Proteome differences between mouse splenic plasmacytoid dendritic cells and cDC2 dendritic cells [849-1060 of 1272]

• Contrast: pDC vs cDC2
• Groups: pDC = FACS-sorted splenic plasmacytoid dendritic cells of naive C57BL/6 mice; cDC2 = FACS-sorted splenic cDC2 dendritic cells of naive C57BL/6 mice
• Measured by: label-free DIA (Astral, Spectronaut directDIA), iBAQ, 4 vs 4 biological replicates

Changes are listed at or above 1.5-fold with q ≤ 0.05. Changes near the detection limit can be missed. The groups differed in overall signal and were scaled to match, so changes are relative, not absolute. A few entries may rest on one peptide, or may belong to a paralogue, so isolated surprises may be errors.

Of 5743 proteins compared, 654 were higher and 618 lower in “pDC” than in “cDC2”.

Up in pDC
• Glutaminyl-peptide cyclotransferase-like protein (Qpctl) [2x, 4/4 agree]
• Rho GTPase-activating protein 27 (Arhgap27) [2x, 4/4 agree]
• Protein mono-ADP-ribosyltransferase PARP3 (Parp3) [2x, 4/4 agree]
• WW domain-binding protein 2 (Wbp2) [1.9x, 4/4 agree]
• Coiled-coil and C2 domain-containing protein 1A (Cc2d1a) [1.9x, 4/4 agree]
• Spartin (Spart) [1.9x, 4/4 agree]
• Signal peptidase complex catalytic subunit SEC11C (Sec11c) [1.9x, 4/4 agree]
• Inositol polyphosphate 5-phosphatase K (Inpp5k) [1.9x, 4/4 agree]
• Signal peptidase complex subunit 1 (Spcs1) [1.9x, 4/4 agree]
• A0A0A6Immunoglobulin heavy variable V1-18 (Ighv1-18) [1.9x, 3/3 agree]
• Endoplasmic reticulum mannosyl-oligosaccharide 1,2-alpha-mannosidase (Man1b1) [1.9x, 4/4 agree]
• Acetyl-CoA acetyltransferase, cytosolic (Acat2) [1.9x, 4/4 agree]
• Sorting nexin-12 (Snx12) [1.9x, 4/4 agree]
• Proteasome subunit beta type-9 (Psmb9) [1.9x, 4/4 agree]
• Protein transport protein Sec61 subunit beta (Sec61b) [1.9x, 4/4 agree]
• Mediator of RNA polymerase II transcription subunit 22 (Med22) [1.9x, 4/4 agree]
• Dolichyl-diphosphooligosaccharide--protein glycosyltransferase subunit STT3B (Stt3b) [1.9x, 4/4 agree]
• Aldehyde dehydrogenase family 3 member B1 (Aldh3b1) [1.9x, 4/4 agree]
• UDP-glucose:glycoprotein glucosyltransferase 1 (Uggt1) [1.9x, 4/4 agree]
• Sodium/potassium-transporting ATPase subunit alpha-1 (Atp1a1) [1.9x, 4/4 agree]
• Oxygen-dependent coproporphyrinogen-III oxidase, mitochondrial (Cpox) [1.9x, 4/4 agree]
• 6-pyruvoyl tetrahydrobiopterin synthase (Pts) [1.9x, 4/4 agree]
• A2A6Family with sequence similarity 104, member A (Fam104a) [1.9x, 4/4 agree]
• Signal transducer and activator of transcription 2 (Stat2) [1.9x, 4/4 agree]
• Engulfment and cell motility protein 2 (Elmo2) [1.9x, 4/4 agree]
• OCIA domain-containing protein 1 (Ociad1) [1.9x, 4/4 agree]
• Sodium/potassium-transporting ATPase subunit alpha-2 (Atp1a2) [1.9x, 4/4 agree]
• Nucleotide exchange factor SIL1 (Sil1) [1.9x, 4/4 agree]
• Glycerophosphocholine phosphodiesterase GPCPD1 (Gpcpd1) [1.9x, 4/4 agree]
• Mitochondrial intermembrane space import and assembly protein 40 (Chchd4) [1.9x, 4/4 agree]
• Protein ERGIC-53 (Lman1) [1.9x, 4/4 agree]
• Ubiquitin-like protein NEDD8 (Nedd8) [1.9x, 4/4 agree]
• ADP-ribosylation factor-like protein 5A (Arl5a) [1.9x, 3/3 agree]
• UDP-glucose 4-epimerase (Gale) [1.9x, 4/4 agree]
• Pro-cathepsin H (Ctsh) [1.9x, 4/4 agree]
• Leucine-rich repeat and calponin homology domain-containing protein 1 (Lrch1) [1.9x, 4/4 agree]
• 3-phosphoinositide-dependent protein kinase 1 (Pdpk1) [1.9x, 4/4 agree]
• E3 ubiquitin-protein ligase AMFR (Amfr) [1.9x, 4/4 agree]
• Uridine diphosphate glucose pyrophosphatase NUDT14 (Nudt14) [1.9x, 4/4 agree]
• Protein SPT2 homolog (Spty2d1) [1.9x, 4/4 agree]
• Cytochrome c oxidase assembly protein COX20, mitochondrial (Cox20) [1.9x, 4/4 agree]
• Protein unc-93 homolog B1 (Unc93b1) [1.8x, 4/4 agree]
• CXXC-type zinc finger protein 5 (Cxxc5) [1.8x, 4/4 agree]
• Surfeit locus protein 4 (Surf4) [1.8x, 4/4 agree]
• Thioredoxin domain-containing protein 5 (Txndc5) [1.8x, 4/4 agree]
• Myocyte-specific enhancer factor 2A (Mef2a) [1.8x, 4/4 agree]
• 11-beta-hydroxysteroid dehydrogenase 1 (Hsd11b1) [1.8x, 4/4 agree]
• Protein kinase C epsilon type (Prkce) [1.8x, 4/4 agree]
• WD repeat-containing protein 81 (Wdr81) [1.8x, 4/4 agree]
• Alpha-1,3/1,6-mannosyltransferase ALG2 (Alg2) [1.8x, 4/4 agree]
• NADPH:adrenodoxin oxidoreductase, mitochondrial (Fdxr) [1.8x, 4/4 agree]
• Coronin-7 (Coro7) [1.8x, 4/4 agree]
• UBX domain-containing protein 4 (Ubxn4) [1.8x, 4/4 agree]
• Bis(5'-nucleosyl)-tetraphosphatase [asymmetrical] (Nudt2) [1.8x, 4/4 agree]
• Thiamine-triphosphatase (Thtpa) [1.8x, 4/4 agree]
• Nesprin-2 (Syne2) [1.8x, 4/4 agree]
• Spindlin-2C (Spin2c) [1.8x, 3/3 agree]
• Transmembrane emp24 domain-containing protein 4 (Tmed4) [1.8x, 4/4 agree]
• NPC intracellular cholesterol transporter 1 (Npc1) [1.8x, 4/4 agree]
• Protein Dr1 (Dr1) [1.8x, 4/4 agree]
• Stimulator of interferon genes protein (Sting1) [1.8x, 4/4 agree]
• Ubiquinol-cytochrome c reductase complex assembly factor 5 (Uqcc5) [1.8x, 3/3 agree]
• Lysine-specific histone demethylase 1B (Kdm1b) [1.8x, 4/4 agree]
• Coiled-coil domain-containing protein 134 (Ccdc134) [1.8x, 4/4 agree]
• Ubiquitin carboxyl-terminal hydrolase MINDY-2 (Mindy2) [1.8x, 4/4 agree]
• Bromodomain-containing protein 3 (Brd3) [1.8x, 4/4 agree]
• LRP chaperone MESD (Mesd) [1.8x, 4/4 agree]
• Signal peptidase complex subunit 3 (Spcs3) [1.8x, 4/4 agree]
• Polypeptide N-acetylgalactosaminyltransferase 2 (Galnt2) [1.8x, 4/4 agree]
• Transmembrane emp24 domain-containing protein 10 (Tmed10) [1.8x, 4/4 agree]
• Alpha-1,6-mannosyl-glycoprotein 2-beta-N-acetylglucosaminyltransferase (Mgat2) [1.8x, 4/4 agree]
• Eukaryotic translation initiation factor 2-alpha kinase 3 (Eif2ak3) [1.8x, 4/4 agree]
• Catechol O-methyltransferase domain-containing protein 1 (Comtd1) [1.8x, 4/4 agree]
• Tensin-1 (Tns1) [1.8x, 4/4 agree]
• 14 kDa phosphohistidine phosphatase (Phpt1) [1.8x, 4/4 agree]
• Ankyrin repeat and LEM domain-containing protein 2 (Ankle2) [1.8x, 4/4 agree]
• cAMP-dependent protein kinase type II-beta regulatory subunit (Prkar2b) [1.8x, 4/4 agree]
• EPM2A-interacting protein 1 (Epm2aip1) [1.8x, 4/4 agree]
• Protein DDI1 homolog 2 (Ddi2) [1.8x, 4/4 agree]
• Endoplasmic reticulum-Golgi intermediate compartment protein 1 (Ergic1) [1.7x, 4/4 agree]
• Mitogen-activated protein kinase kinase kinase kinase 2 (Map4k2) [1.7x, 4/4 agree]
• TraB domain-containing protein (Trabd) [1.7x, 4/4 agree]
• Sarcoplasmic/endoplasmic reticulum calcium ATPase 3 (Atp2a3) [1.7x, 4/4 agree]
• Glyoxylate reductase/hydroxypyruvate reductase (Grhpr) [1.7x, 4/4 agree]
• Protein tyrosine phosphatase type IVA 2 (Ptp4a2) [1.7x, 4/4 agree]
• Guanine nucleotide-binding protein subunit alpha-11 (Gna11) [1.7x, 4/4 agree]
• Choline-phosphate cytidylyltransferase A (Pcyt1a) [1.7x, 4/4 agree]
• Leucine-rich repeat-containing protein 47 (Lrrc47) [1.7x, 4/4 agree]
• Kynureninase (Kynu) [1.7x, 4/4 agree]
• Endoplasmic reticulum membrane protein complex subunit 7 (Emc7) [1.7x, 4/4 agree]
• RAB7A-interacting MON1-CCZ1 complex subunit 1 (Rimoc1) [1.7x, 4/4 agree]
• Sterol-4-alpha-carboxylate 3-dehydrogenase, decarboxylating (Nsdhl) [1.7x, 4/4 agree]
• Malectin (Mlec) [1.7x, 4/4 agree]
• Phosphoacetylglucosamine mutase (Pgm3) [1.7x, 4/4 agree]
• Acetyl-coenzyme A transporter 1 (Slc33a1) [1.7x, 4/4 agree]
• G3DnaJ heat shock protein family (Hsp40) member C13 (Dnajc13) [1.7x, 4/4 agree]
• Ribose-phosphate pyrophosphokinase 2 (Prps2) [1.7x, 4/4 agree]
• Nucleoside diphosphate kinase, mitochondrial (Nme4) [1.7x, 4/4 agree]
• BOS complex subunit NOMO1 (Nomo1) [1.7x, 4/4 agree]
• Cytoplasmic dynein 1 intermediate chain 2 (Dync1i2) [1.7x, 4/4 agree]
• FHF complex subunit HOOK interacting protein 2A (Fhip2a) [1.7x, 4/4 agree]
• F8FRY like transcription coactivator (Fryl) [1.7x, 4/4 agree]
• Non-histone chromosomal protein HMG-17 (Hmgn2) [1.7x, 4/4 agree]
• Omega-amidase NIT2 (Nit2) [1.7x, 4/4 agree]
• Dolichyl-diphosphooligosaccharide--protein glycosyltransferase subunit 1 (Rpn1) [1.7x, 4/4 agree]
• Tricarboxylate transport protein, mitochondrial (Slc25a1) [1.7x, 4/4 agree]

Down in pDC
• Signal-transducing adaptor protein 1 (Stap1) [1.9x, 4/4 agree]
• Deoxynucleotidyltransferase terminal-interacting protein 1 (Dnttip1) [1.8x, 4/4 agree]
• Integrin alpha-4 (Itga4) [1.8x, 4/4 agree]
• ATP-dependent RNA helicase DHX58 (Dhx58) [1.8x, 4/4 agree]
• Zinc finger MYND domain-containing protein 11 (Zmynd11) [1.8x, 4/4 agree]
• Dedicator of cytokinesis protein 9 (Dock9) [1.8x, 4/4 agree]
• Geranylgeranyl transferase type-2 subunit alpha (Rabggta) [1.8x, 4/4 agree]
• Calponin-3 (Cnn3) [1.8x, 4/4 agree]
• Pleckstrin homology domain-containing family F member 2 (Plekhf2) [1.8x, 4/4 agree]
• Calcium-binding protein 39-like (Cab39l) [1.8x, 4/4 agree]
• Nucleolar GTP-binding protein 2 (Gnl2) [1.8x, 4/4 agree]
• Amidophosphoribosyltransferase (Ppat) [1.8x, 4/4 agree]
• Sterol 26-hydroxylase, mitochondrial (Cyp27a1) [1.8x, 4/4 agree]
• Annexin A6 (Anxa6) [1.8x, 4/4 agree]
• Beta-hexosaminidase subunit alpha (Hexa) [1.8x, 4/4 agree]
• Chromodomain-helicase-DNA-binding protein 1-like (Chd1l) [1.8x, 4/4 agree]
• TGF-beta-activated kinase 1 and MAP3K7-binding protein 1 (Tab1) [1.8x, 4/4 agree]
• Phosphatidylinositol-3,5-bisphosphate 3-phosphatase MTMR2 (Mtmr2) [1.8x, 4/4 agree]
• Switch-associated protein 70 (Swap70) [1.8x, 4/4 agree]
• Germinal-center associated nuclear protein (Mcm3ap) [1.8x, 4/4 agree]
• Large ribosomal subunit protein uL30-like 1 (Rpl7l1) [1.8x, 4/4 agree]
• pre-rRNA 2'-O-ribose RNA methyltransferase FTSJ3 (Ftsj3) [1.8x, 4/4 agree]
• Glucose-6-phosphate 1-dehydrogenase X (G6pdx) [1.8x, 4/4 agree]
• GDP-D-glucose phosphorylase 1 (Gdpgp1) [1.8x, 4/4 agree]
• Hormone-sensitive lipase (Lipe) [1.8x, 4/4 agree]
• BLOC-2 complex member HPS3 (Hps3) [1.8x, 4/4 agree]
• Gamma-tubulin complex component 3 (Tubgcp3) [1.8x, 4/4 agree]
• Ribosome biogenesis regulatory protein homolog (Rrs1) [1.8x, 4/4 agree]
• Large ribosomal subunit protein mL39 (Mrpl39) [1.8x, 4/4 agree]
• CST complex subunit CTC1 (Ctc1) [1.8x, 4/4 agree]
• Nurim (Nrm) [1.8x, 4/4 agree]
• Vesicle transport through interaction with t-SNAREs homolog 1A (Vti1a) [1.8x, 3/3 agree]
• Malate dehydrogenase, mitochondrial (Mdh2) [1.8x, 4/4 agree]
• Protein zyg-11 homolog B (Zyg11b) [1.8x, 3/3 agree]
• UDP-glucuronosyltransferase 1A7 (Ugt1a7) [1.8x, 4/4 agree]
• Autophagy protein 5 (Atg5) [1.8x, 4/4 agree]
• Aladin (Aaas) [1.8x, 4/4 agree]
• Importin-7 (Ipo7) [1.8x, 4/4 agree]
• U3 small nucleolar RNA-associated protein 25 homolog (Utp25) [1.8x, 4/4 agree]
• A-kinase anchor protein 10, mitochondrial (Akap10) [1.7x, 4/4 agree]
• 3'-5' RNA helicase YTHDC2 (Ythdc2) [1.7x, 4/4 agree]
• cAMP-dependent protein kinase type II-alpha regulatory subunit (Prkar2a) [1.7x, 4/4 agree]
• Protein TASOR (Tasor) [1.7x, 4/4 agree]
• Regulatory factor X-associated protein (Rfxap) [1.7x, 4/4 agree]
• Glycogenin-1 (Gyg1) [1.7x, 4/4 agree]
• SRSF protein kinase 1 (Srpk1) [1.7x, 4/4 agree]
• Flt3-interacting zinc finger protein 1 (Fiz1) [1.7x, 3/3 agree]
• Chromodomain-helicase-DNA-binding protein 7 (Chd7) [1.7x, 4/4 agree]
• Speckle targeted PIP5K1A-regulated poly(A) polymerase (Tut1) [1.7x, 4/4 agree]
• EH domain-containing protein 1 (Ehd1) [1.7x, 4/4 agree]
• E9Q2Mitotic deacetylase associated SANT domain protein (Mideas) [1.7x, 4/4 agree]
• Nucleosome assembly protein 1-like 1 (Nap1l1) [1.7x, 4/4 agree]
• Schlafen family member 5 (Slfn5) [1.7x, 4/4 agree]
• PIN2/TERF1-interacting telomerase inhibitor 1 (Pinx1) [1.7x, 4/4 agree]
• Peroxisomal multifunctional enzyme type 2 (Hsd17b4) [1.7x, 4/4 agree]
• Bromodomain adjacent to zinc finger domain protein 1A (Baz1a) [1.7x, 4/4 agree]
• Protein THEMIS2 (Themis2) [1.7x, 4/4 agree]
• Rab proteins geranylgeranyltransferase component A 1 (Chm) [1.7x, 4/4 agree]
• Probable ATP-dependent RNA helicase DDX52 (Ddx52) [1.7x, 4/4 agree]
• Gamma-adducin (Add3) [1.7x, 4/4 agree]
• D-beta-hydroxybutyrate dehydrogenase, mitochondrial (Bdh1) [1.7x, 3/3 agree]
• Nuclear factor NF-kappa-B p105 subunit (Nfkb1) [1.7x, 4/4 agree]
• Protein kinase C and casein kinase substrate in neurons protein 2 (Pacsin2) [1.7x, 4/4 agree]
• Ribosome biogenesis protein BRX1 homolog (Brix1) [1.7x, 4/4 agree]
• Importin-11 (Ipo11) [1.7x, 4/4 agree]
• Target of rapamycin complex subunit LST8 (Mlst8) [1.7x, 3/3 agree]
• Synaptosomal-associated protein 23 (Snap23) [1.7x, 4/4 agree]
• DNA-binding protein Rfx5 (Rfx5) [1.7x, 4/4 agree]
• RNA 3'-terminal phosphate cyclase-like protein (Rcl1) [1.7x, 4/4 agree]
• ATP-dependent DNA helicase DDX31 (Ddx31) [1.7x, 4/4 agree]
• Probable ATP-dependent RNA helicase DDX27 (Ddx27) [1.7x, 4/4 agree]
• Leukocyte elastase inhibitor (Serpinb9) [1.7x, 4/4 agree]
• Zinc finger and BTB domain-containing protein 1 (Zbtb1) [1.7x, 4/4 agree]
• Alpha-actinin-1 (Actn1) [1.7x, 4/4 agree]
• Charged multivesicular body protein 1B2 (Chmp1b2) [1.7x, 4/4 agree]
• DNA (cytosine-5)-methyltransferase 1 (Dnmt1) [1.7x, 4/4 agree]
• Nucleobindin-1 (Nucb1) [1.7x, 4/4 agree]
• Bcl-2 homologous antagonist/killer (Bak1) [1.7x, 4/4 agree]
• Ribosome biogenesis protein WDR12 (Wdr12) [1.7x, 4/4 agree]
• DENN domain-containing protein 1C (Dennd1c) [1.7x, 4/4 agree]
• Fatty acid-binding protein 5 (Fabp5) [1.7x, 4/4 agree]
• Eukaryotic translation initiation factor 1A, X-chromosomal (Eif1ax) [1.7x, 4/4 agree]
• Lysosomal alpha-mannosidase (Man2b1) [1.7x, 4/4 agree]
• Uroporphyrinogen decarboxylase (Urod) [1.6x, 4/4 agree]
• Uridine 5'-monophosphate synthase (Umps) [1.6x, 4/4 agree]
• Interleukin-1 receptor-associated kinase 4 (Irak4) [1.6x, 4/4 agree]
• Ubiquitin-like domain-containing CTD phosphatase 1 (Ublcp1) [1.6x, 4/4 agree]
• Charged multivesicular body protein 3 (Chmp3) [1.6x, 4/4 agree]
• Aldehyde dehydrogenase family 16 member A1 (Aldh16a1) [1.6x, 4/4 agree]
• U3 small nucleolar ribonucleoprotein protein IMP3 (Imp3) [1.6x, 4/4 agree]
• Torsin-1A (Tor1a) [1.6x, 4/4 agree]
• Integrin beta-3 (Itgb3) [1.6x, 4/4 agree]
• GEM-interacting protein (Gmip) [1.6x, 4/4 agree]
• Pescadillo homolog (Pes1) [1.6x, 4/4 agree]
• Docking protein 1 (Dok1) [1.6x, 4/4 agree]
• Tetratricopeptide repeat protein 4 (Ttc4) [1.6x, 4/4 agree]
• Serine/threonine-protein kinase 10 (Stk10) [1.6x, 4/4 agree]
• Tumor necrosis factor alpha-induced protein 8 (Tnfaip8) [1.6x, 4/4 agree]
• Polycomb protein EED (Eed) [1.6x, 4/4 agree]
• mRNA-capping enzyme (Rngtt) [1.6x, 4/4 agree]
• WW domain-binding protein 4 (Wbp4) [1.6x, 4/4 agree]
• Leukocyte elastase inhibitor A (Serpinb1a) [1.6x, 4/4 agree]
• Tetratricopeptide repeat protein 5 (Ttc5) [1.6x, 4/4 agree]
• von Willebrand factor A domain-containing protein 8 (Vwa8) [1.6x, 4/4 agree]
• Hsp70-binding protein 1 (Hspbp1) [1.6x, 4/4 agree]
• E3 ubiquitin-protein ligase UHRF2 (Uhrf2) [1.6x, 4/4 agree]